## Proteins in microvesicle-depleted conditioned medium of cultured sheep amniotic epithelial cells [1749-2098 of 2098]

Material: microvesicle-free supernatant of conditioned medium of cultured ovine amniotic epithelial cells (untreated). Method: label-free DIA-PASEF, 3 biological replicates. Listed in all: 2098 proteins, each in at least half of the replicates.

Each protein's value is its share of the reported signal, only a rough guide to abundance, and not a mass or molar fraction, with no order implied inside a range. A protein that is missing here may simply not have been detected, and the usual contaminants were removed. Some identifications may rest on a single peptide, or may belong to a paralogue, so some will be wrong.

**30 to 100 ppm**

| gene name | name |
| --- | --- |
| A0A6P3E0Z7 |  |
| ADI1 | Acireductone dioxygenase |
| GCNT3 | Beta-1,3-galactosyl-O-glycosyl-glycoprotein beta-1,6-N-acetylglucosaminyltransferase 3 |
| JEQ12_000075 | Leucine-rich repeat flightless-interacting protein 1 |
| JEQ12_000516 | Endophilin-B1 |
| JEQ12_000622 | Syntaxin-binding protein 3 |
| JEQ12_000952 | Thrombospondin-3 |
| JEQ12_001112 | Olfactomedin-like domain-containing protein |
| JEQ12_001165 | Trifunctional purine biosynthetic protein adenosine-3 |
| JEQ12_001519 | Insulin-like growth factor 2 mRNA-binding protein 2 |
| JEQ12_001538 | Uncharacterized protein |
| JEQ12_001670 | GMP synthase [glutamine-hydrolyzing] |
| JEQ12_001920 | Protein S100 |
| JEQ12_002462 | Envoplakin |
| JEQ12_002923 | 40S ribosomal protein S27 |
| JEQ12_002926 | Xylosyltransferase 2 |
| JEQ12_003062 | Polyunsaturated fatty acid lipoxygenase ALOX15 |
| JEQ12_003114 | Very long-chain specific acyl-CoA dehydrogenase, mitochondrial |
| JEQ12_003206 | Replication protein A subunit |
| JEQ12_003400 | Lactoperoxidase |
| JEQ12_003473 | Chitinase-3-like protein 1 |
| JEQ12_003526 | Polymeric immunoglobulin receptor |
| JEQ12_003608 | Poly [ADP-ribose] polymerase |
| JEQ12_003720 | NAC-A/B domain-containing protein |
| JEQ12_003933 | N-acetylneuraminate lyase |
| JEQ12_004079 | Delta-like protein |
| JEQ12_004180 | Selenide, water dikinase 1 |
| JEQ12_004473 | Uncharacterized protein |
| JEQ12_004574 | E3 ubiquitin-protein ligase |
| JEQ12_004598 | Copine-1 |
| JEQ12_004911 | Chromatin-modifying protein 1a |
| JEQ12_004998 | Carboxylic ester hydrolase |
| JEQ12_006706 | Isobutyryl-CoA dehydrogenase, mitochondrial |
| JEQ12_006777 | Transportin-1 |
| JEQ12_006805 | Neurolysin, mitochondrial |
| JEQ12_006859 | Endothelial cell-specific molecule 1 |
| JEQ12_006870 | Integrin alpha-1 |
| JEQ12_006932 | Peptidase M12B domain-containing protein |
| JEQ12_007178 | Cathepsin O |
| JEQ12_007356 | Ras-related protein Rab-35 |
| JEQ12_007574 | EGF-like domain-containing protein |
| JEQ12_007726 | Isocitrate dehydrogenase [NADP] |
| JEQ12_007817 | U2A'/phosphoprotein 32 family A C-terminal domain-containing protein |
| JEQ12_007824 | A disintegrin and metalloproteinase with thrombospondin motifs 7 |
| JEQ12_007843 | Reticulocalbin-2 |
| JEQ12_008022 | Serpin domain-containing protein |
| JEQ12_008544 | LIM domain-containing protein 1 |
| JEQ12_008548 | C-type lectin domain-containing protein |
| JEQ12_008745 | A-kinase anchor protein 2 C-terminal domain-containing protein |
| JEQ12_009202 | Uncharacterized protein |
| JEQ12_009309 | Spermine synthase |
| JEQ12_009537 | La ribonucleoprotein |
| JEQ12_009573 | Prolyl endopeptidase FAP |
| JEQ12_009687 | T-complex protein 1 subunit zeta-like |
| JEQ12_010060 | Ribosomal protein S6 kinase |
| JEQ12_010490 | U6 snRNA-associated Sm-like protein LSm2 |
| JEQ12_010808 | Translocon-associated protein subunit alpha |
| JEQ12_011465 | Multiple inositol polyphosphate phosphatase 1 |
| JEQ12_011976 | NADH dehydrogenase [ubiquinone] flavoprotein 2, mitochondrial |
| JEQ12_012349 | Tr-type G domain-containing protein |
| JEQ12_012469 | Elongation factor Tu |
| JEQ12_012568 | Uncharacterized protein |
| JEQ12_012712 | Myosin motor domain-containing protein |
| JEQ12_013391 | WDR5-like beta-propeller domain-containing protein |
| JEQ12_013410 | 60S ribosomal protein L7a |
| JEQ12_013463 | Allograft inflammatory factor 1 |
| JEQ12_013680 | Rho-related GTP-binding protein RhoB |
| JEQ12_013919 | LIM and senescent cell antigen-like-containing domain protein |
| JEQ12_014079 | Vacuolar proton pump subunit B |
| JEQ12_014311 | RRM domain-containing protein |
| JEQ12_014502 | Peptidase M14 domain-containing protein |
| JEQ12_014698 | Uncharacterized protein |
| JEQ12_014779 | Uncharacterized protein |
| JEQ12_015215 | Tubulin--tyrosine ligase-like protein 12 SET-like domain-containing protein |
| JEQ12_015505 | F-actin-capping protein subunit alpha |
| JEQ12_015639 | Synaptobrevin homolog YKT6 |
| JEQ12_016083 | 60S ribosomal protein L18a |
| JEQ12_016531 | Septin |
| JEQ12_016570 | Sorting nexin-2 |
| JEQ12_016625 | Uncharacterized protein |
| JEQ12_016937 | Uncharacterized protein |
| JEQ12_017118 | Leucyl-cystinyl aminopeptidase |
| JEQ12_017450 | Ubiquitin-like modifier-activating enzyme 6 |
| JEQ12_017508 | C-X-C motif chemokine |
| JEQ12_017591 | SPARC-like protein 1 |
| JEQ12_017600 | Uncharacterized protein |
| JEQ12_017784 | Thrombospondin-4 |
| JEQ12_017786 | Glucosamine 6-phosphate N-acetyltransferase |
| JEQ12_017850 | PLAC domain-containing protein |
| JEQ12_017971 | Protein NDRG2 |
| JEQ12_018244 | cAMP-regulated phosphoprotein 19 |
| JEQ12_018602 | Unconventional myosin-VI |
| JEQ12_018734 | Calponin-homology (CH) domain-containing protein |
| JEQ12_018854 | Pantetheinase |
| JEQ12_019099 | Large ribosomal subunit protein uL2 |
| JEQ12_019199 | N-myc downstream-regulated gene 1 protein |
| JEQ12_019401 | Uncharacterized protein |
| JEQ12_019587 | ADP/ATP translocase |
| JEQ12_019875 | Renin receptor |
| JEQ12_020089 | 40S ribosomal protein S4 |
| JEQ12_020182 | Ubiquitin-like protein 4A |
| JEQ12_020436 | Apoptosis-inducing factor 1, mitochondrial |
| JEQ12_020606 | RRM domain-containing protein |
| LDHA | LDHA protein |
| Notch2 | Neurogenic locus notch homolog protein 2 |
| OPTN | Optineurin |
| PAK3 | Serine/threonine-protein kinase PAK 3 |
| SERPINA7 | Thyroxine-binding globulin |
| SQSTM1 | Sequestosome-1 |
| TRNT1 | CCA tRNA nucleotidyltransferase 1, mitochondrial |
| W5NYU0 |  |
| W5PVI3 |  |
| W5Q0P5 |  |
| W5Q6V9 |  |
| W5QCX2 |  |

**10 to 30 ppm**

| symbol | protein |
| --- | --- |
| A0A8V6V4N3 |  |
| ARF6 | ADP-ribosylation factor 6 |
| ARL8B | ADP-ribosylation factor-like protein 8B |
| ASNA1 | ArsA/GET3 Anion-transporting ATPase-like domain-containing protein |
| CXCL8 | Interleukin-8 |
| eIF2aK2 | Interferon-induced, double-stranded RNA-activated protein kinase |
| FTH1 | Ferritin heavy chain |
| FTL | Ferritin light chain |
| HMOX1 | Heme oxygenase 1 |
| JEQ12_000199 | CTP synthase |
| JEQ12_000236 | Receptor-type tyrosine-protein phosphatase F |
| JEQ12_000284 | Ubiquinol-cytochrome C reductase hinge domain-containing protein |
| JEQ12_000318 | FAS-associated factor 1 |
| JEQ12_000335 | Glutathione peroxidase |
| JEQ12_000685 | RNA helicase |
| JEQ12_000738 | Vesicle-trafficking protein SEC22b |
| JEQ12_000788 | Histone H2B |
| JEQ12_000798 | Splicing factor 3B subunit 4 |
| JEQ12_000954 | Glucosylceramidase |
| JEQ12_001147 | Uncharacterized protein |
| JEQ12_001312 | Type 2 lactosamine alpha-2,3-sialyltransferase |
| JEQ12_001432 | Uridine 5'-monophosphate synthase |
| JEQ12_001509 | RNA helicase |
| JEQ12_001513 | Alpha-2-HS-glycoprotein |
| JEQ12_001586 | UBC core domain-containing protein |
| JEQ12_001813 | Ubiquitin-like modifier-activating enzyme 5 |
| JEQ12_001833 | Immunoglobulin superfamily member 5 |
| JEQ12_001932 | Carbonyl reductase (NADPH) |
| JEQ12_001964 | Calpain-7 |
| JEQ12_002271 | DnaJ homolog subfamily C member 3 |
| JEQ12_002278 | Ras-related protein Rap-2 |
| JEQ12_002372 | cAMP-dependent protein kinase type I-alpha regulatory subunit |
| JEQ12_002401 | Large ribosomal subunit protein eL38 |
| JEQ12_002402 | Protein tweety homolog |
| JEQ12_002407 | G-protein coupled receptors family 3 profile domain-containing protein |
| JEQ12_002427 | Uncharacterized protein |
| JEQ12_002445 | LLGL scribble cell polarity complex component 2 |
| JEQ12_002463 | Signal recognition particle subunit SRP68 |
| JEQ12_002503 | Uncharacterized protein |
| JEQ12_002586 | Tubulin-specific chaperone D |
| JEQ12_002632 | Integrin beta |
| JEQ12_002694 | Dual specificity protein phosphatase |
| JEQ12_002711 | Alanyl-tRNA editing protein Aarsd1 |
| JEQ12_002851 | Large ribosomal subunit protein uL14 |
| JEQ12_002881 | Chromo domain-containing protein |
| JEQ12_002930 | Medium-chain acyl-CoA ligase ACSF2, mitochondrial |
| JEQ12_003177 | Rabankyrin-5 |
| JEQ12_003215 | Phosphatidylinositol transfer protein alpha isoform |
| JEQ12_003399 | Myeloperoxidase |
| JEQ12_003934 | RNA helicase |
| JEQ12_003987 | Uncharacterized protein |
| JEQ12_004140 | Cullin-2 |
| JEQ12_004441 | Proteasomal ubiquitin receptor ADRM1 |
| JEQ12_004569 | Uncharacterized protein |
| JEQ12_004631 | Bactericidal permeability-increasing protein |
| JEQ12_004703 | Matrix metalloproteinase-9 |
| JEQ12_004722 | Extracellular sulfatase |
| JEQ12_004727 | Double-stranded RNA-binding protein Staufen homolog 1 |
| JEQ12_004840 | Cadherin-13 |
| JEQ12_004892 | Diphosphomevalonate decarboxylase |
| JEQ12_004908 | 60S ribosomal protein L13 |
| JEQ12_004997 | Carboxylic ester hydrolase |
| JEQ12_005347 | Hexosyltransferase |
| JEQ12_005468 | Amino acid transporter |
| JEQ12_005647 | Glutaredoxin-1 |
| JEQ12_005720 | Hsp70-binding protein 1 |
| JEQ12_005813 | NEDD8-conjugating enzyme UBC12 |
| JEQ12_005817 | RRM domain-containing protein |
| JEQ12_006059 | Uncharacterized protein |
| JEQ12_006075 | Eukaryotic translation initiation factor 4 gamma 2 |
| JEQ12_006148 | Large ribosomal subunit protein bL17m |
| JEQ12_006321 | Ribonucleoside-diphosphate reductase |
| JEQ12_006322 | Rho-related GTP-binding protein RhoG |
| JEQ12_006359 | Protein phosphatase methylesterase 1 |
| JEQ12_006406 | Fin bud initiation factor homolog |
| JEQ12_006862 | Sorting nexin |
| JEQ12_006943 | Cadherin-6 |
| JEQ12_006966 | Enhancer of rudimentary homolog |
| JEQ12_007054 | Fibrinogen beta chain |
| JEQ12_007409 | Ribose-phosphate pyrophosphokinase 1 |
| JEQ12_007542 | Breakpoint cluster region protein |
| JEQ12_007589 | Septin |
| JEQ12_007595 | Catechol O-methyltransferase |
| JEQ12_007767 | PWWP domain-containing protein |
| JEQ12_007816 | Proprotein convertase subtilisin/kexin type 6 |
| JEQ12_007914 | 60S ribosomal protein L7a |
| JEQ12_008162 | MARVEL domain-containing protein |
| JEQ12_008178 | SPIN-DOC-like zinc-finger domain-containing protein |
| JEQ12_008213 | apyrase |
| JEQ12_008258 | Protein BRICK1 |
| JEQ12_008413 | 60S ribosomal protein L29 |
| JEQ12_008541 | Leucine zipper transcription factor-like protein 1 |
| JEQ12_008617 | Uncharacterized protein |
| JEQ12_008631 | DNA replication licensing factor MCM2 |
| JEQ12_008671 | Ras-related protein Rab-14 |
| JEQ12_008952 | DBC1/CARP1 catalytically inactive NUDIX hydrolase domain-containing protein |
| JEQ12_009130 | Uncharacterized protein |
| JEQ12_009205 | Ras-related GTP-binding protein |
| JEQ12_009311 | Cytoplasmic aconitate hydratase |
| JEQ12_009389 | Gamma-tubulin complex component 5 |
| JEQ12_009444 | Zinc finger CCCH domain-containing protein 15 |
| JEQ12_009531 | PDZ GRASP-type domain-containing protein |
| JEQ12_009685 | small monomeric GTPase |
| JEQ12_009838 | Angio-associated migratory cell protein |
| JEQ12_010018 | Large ribosomal subunit protein eL43 |
| JEQ12_010121 | Leucine zipper protein 1 |
| JEQ12_010186 | Protein RCC2 |
| JEQ12_010463 | Non-histone chromosomal protein HMG-14 |
| JEQ12_010475 | C4a anaphylatoxin |
| JEQ12_010488 | Uncharacterized protein |
| JEQ12_010505 | Apolipoprotein M |
| JEQ12_010525 | Ig-like domain-containing protein |
| JEQ12_010733 | Nuclear autoantigenic sperm protein |
| JEQ12_010942 | Uncharacterized protein |
| JEQ12_011110 | Triokinase/FMN cyclase |
| JEQ12_011206 | Splicing factor 1 |
| JEQ12_011364 | Nucleosome assembly protein 1-like 4 |
| JEQ12_011446 | Iron-binding zinc finger CDGSH type domain-containing protein |
| JEQ12_011563 | EGF-like calcium-binding domain-containing protein |
| JEQ12_011796 | Enoyl-CoA hydratase, mitochondrial |
| JEQ12_011953 | Tyrosine-protein kinase |
| JEQ12_012004 | Heterogeneous nuclear ribonucleoproteins A2/B1 |
| JEQ12_012063 | E3 ubiquitin-protein ligase |
| JEQ12_012169 | E3 ubiquitin-protein ligase CHIP |
| JEQ12_012204 | Uncharacterized protein |
| JEQ12_012206 | Nucleoside diphosphate kinase |
| JEQ12_012353 | Serine/threonine-protein phosphatase CPPED1 |
| JEQ12_012373 | Nodal modulator 1 |
| JEQ12_012556 | Sodium/glucose cotransporter 2 |
| JEQ12_012631 | Uroplakin-3b-like protein |
| JEQ12_012822 | DUF4706 domain-containing protein |
| JEQ12_012889 | RRM domain-containing protein |
| JEQ12_012960 | Carbohydrate sulfotransferase 3 |
| JEQ12_012991 | DNA topoisomerase I |
| JEQ12_012993 | Adenosine kinase |
| JEQ12_013006 | 40S ribosomal protein S24 |
| JEQ12_013270 | Golgin subfamily A member 7 |
| JEQ12_013280 | DNA polymerase |
| JEQ12_013566 | Spermatid perinuclear RNA-binding protein |
| JEQ12_013878 | Uncharacterized protein |
| JEQ12_013951 | Ubiquitin-ribosomal protein eS31 fusion protein |
| JEQ12_013989 | EF-hand domain-containing protein |
| JEQ12_014022 | Echinoderm microtubule-associated protein-like 4 |
| JEQ12_014059 | Protein FAM98A |
| JEQ12_014067 | Protein MEMO1 |
| JEQ12_014155 | Large ribosomal subunit protein eL31 |
| JEQ12_014339 | Prefoldin subunit 5 |
| JEQ12_014343 | Integrin beta |
| JEQ12_014392 | LIM zinc-binding domain-containing protein |
| JEQ12_014423 | Protein Wnt |
| JEQ12_014510 | TATA-binding protein interacting (TIP20) domain-containing protein |
| JEQ12_014616 | small monomeric GTPase |
| JEQ12_014703 | Large ribosomal subunit protein uL18 |
| JEQ12_014775 | C1q domain-containing protein |
| JEQ12_014781 | DNA replication licensing factor MCM5 |
| JEQ12_014824 | Dynamin-1-like protein |
| JEQ12_014978 | Uncharacterized protein |
| JEQ12_015106 | Bcl-2 Bcl-2 homology region 1-3 domain-containing protein |
| JEQ12_015269 | Plexin-B2 |
| JEQ12_015357 | Cytochrome c oxidase subunit NDUFA4 |
| JEQ12_015410 | RRM domain-containing protein |
| JEQ12_015435 | Cullin-1 |
| JEQ12_015474 | GTP-binding nuclear protein Ran |
| JEQ12_015599 | Chromo domain-containing protein |
| JEQ12_015630 | Uncharacterized protein |
| JEQ12_015653 | small monomeric GTPase |
| JEQ12_015987 | glutamine--fructose-6-phosphate transaminase (isomerizing) |
| JEQ12_016095 | Multivesicular body subunit 12A |
| JEQ12_016373 | Syntaxin-binding protein 2 |
| JEQ12_016410 | Uncharacterized protein |
| JEQ12_016514 | Mitochondrial import inner membrane translocase subunit |
| JEQ12_016820 | Kelch-like protein 3 |
| JEQ12_016839 | Nucleotide exchange factor SIL1 |
| JEQ12_016840 | Matrin-3 |
| JEQ12_016857 | Proheparin-binding EGF-like growth factor |
| JEQ12_016923 | Leucine--tRNA ligase, cytoplasmic |
| JEQ12_017082 | Ras GTPase-activating protein 1 |
| JEQ12_017109 | Superkiller complex protein 3 |
| JEQ12_017180 | Synaptopodin-2 |
| JEQ12_017443 | Adhesion G protein-coupled receptor L3 |
| JEQ12_017528 | Uncharacterized protein |
| JEQ12_017663 | Alpha-2-macroglobulin receptor-associated protein |
| JEQ12_017671 | Alpha-adducin |
| JEQ12_017963 | RRM domain-containing protein |
| JEQ12_018172 | Nidogen-2 |
| JEQ12_018385 | Alpha-(1,6)-fucosyltransferase |
| JEQ12_018481 | Serine/threonine-protein kinase Nek9 |
| JEQ12_018598 | Cytochrome c oxidase subunit 7A2, mitochondrial |
| JEQ12_018622 | Trophoblast glycoprotein |
| JEQ12_018731 | Sorting nexin-3 |
| JEQ12_018894 | Vacuolar protein sorting-associated protein VTA1 homolog |
| JEQ12_019142 | Epiplakin |
| JEQ12_019144 | Poly(U)-binding-splicing factor PUF60 |
| JEQ12_019184 | Focal adhesion kinase 1 |
| JEQ12_019198 | CMP-N-acetylneuraminate-beta-galactosamide-alpha-2,3-sialyltransferase 1 |
| JEQ12_019753 | MICOS complex subunit |
| JEQ12_019883 | Peripheral plasma membrane protein CASK |
| JEQ12_020112 | Protein PBDC1 |
| JEQ12_020133 | High mobility group nucleosome-binding domain-containing protein 5 |
| ovar | MHC class I antigen |
| PDGFB | Platelet-derived growth factor subunit B |
| PPIL3 | Peptidyl-prolyl cis-trans isomerase |
| RPS25 | Small ribosomal subunit protein eS25 |
| SERPINA6 | Corticosteroid-binding globulin |
| SNU13 | NHP2-like protein 1 |
| SUCLG1 | Succinate--CoA ligase [ADP/GDP-forming] subunit alpha, mitochondrial |
| UBE2D4 | ubiquitin-conjugating enzyme E2 D4 isoform X1 |
| VDAC1 | Non-selective voltage-gated ion channel VDAC1 |
| W5NUS1 |  |
| W5P5T8 |  |
| W5P627 |  |
| W5PAC2 |  |
| W5PEY4 |  |
| W5PF12 |  |
| W5PFC9 |  |
| W5PFT0 |  |
| W5PFV1 |  |
| W5PHE6 |  |
| W5PN85 |  |
| W5PP04 |  |
| W5PVX4 |  |
| W5Q8P8 |  |
| W5Q9B2 |  |
| W5Q9H1 |  |
| W5QGL8 |  |
| W5QHZ7 |  |

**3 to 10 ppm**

| gene or accession | name |
| --- | --- |
| EIF3D | Eukaryotic translation initiation factor 3 subunit D |
| JEQ12_001732 | FAM69 protein-kinase domain-containing protein |
| JEQ12_005370 | DH domain-containing protein |
| JEQ12_008305 | Neural cell adhesion molecule L1-like protein |
| JEQ12_008768 | Choline transporter-like protein |
| JEQ12_011389 | Toll-interacting protein |
| JEQ12_016763 | DAZ-associated protein 1 |
| PROSC | Pyridoxal phosphate homeostasis protein |
| W5P5T7 |  |